# Sus scrofa VPS35L – VPS35 endosomal protein-sorting factor-like

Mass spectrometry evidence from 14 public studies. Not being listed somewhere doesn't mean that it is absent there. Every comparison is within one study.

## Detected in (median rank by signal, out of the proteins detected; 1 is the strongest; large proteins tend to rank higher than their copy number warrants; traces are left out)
- fermented sausage (Sus scrofa with Lactococcus lactis) | no. 78 of 1900 (1 study)
- kidney | no. 910 of 3300 (1 study)
- heart | no. 1400 of 2400 (1 study)
- anterior pituitary cells | no. 2400 of 6400 (1 study)
- lung | no. 2400 of 6100 (1 study)
- artery | no. 1500 of 2100 (1 study)
- cerebral cortex | no. 2200 of 4600 (1 study)
- heart left ventricle | no. 1900 of 3500 (1 study)
- pancreatic ductal organoids | no. 3300 of 8300 (1 study)
- caudate nucleus | no. 2700 of 5100 (1 study)
- lung lower lobe | no. 2100 of 3200 (1 study)
- lung | no. 2600 of 4600 (1 study)
- pancreas | no. 3500 of 6900 (1 study)
- liver | no. 3900 of 5600 (1 study)

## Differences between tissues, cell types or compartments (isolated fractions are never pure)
- gastrointestinal mucus of adult pig | jejunum vs proximal colon | 1.5x lower (n=3)